Eukaryotic translation initiation factor 4 gamma 3 (EIF4G3), Gallus gallus

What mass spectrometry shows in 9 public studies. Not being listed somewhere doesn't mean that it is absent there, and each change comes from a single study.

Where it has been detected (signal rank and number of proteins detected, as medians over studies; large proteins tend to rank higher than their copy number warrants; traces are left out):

• bursa of Fabricius (Gallus gallus with Reticuloendotheliosis virus)	no. 530 of 5600 (1 study)
• brain	no. 740 of 6300 (1 study)
• chondrogenic micromass culture	no. 980 of 5900 (1 study)
• DT40 cells	no. 1100 of 5100 (2 studies, 820 to 1300)
• embryonic fibroblasts	no. 1000 of 2300 (1 study)
• midbrain	no. 1900 of 5800 (1 study)
• liver	no. 2100 of 5300 (1 study)

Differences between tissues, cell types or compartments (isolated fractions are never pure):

• migrasomes (trypsin) vs cell body — Gallus gallus embryo cells — 1.4× lower (n=2)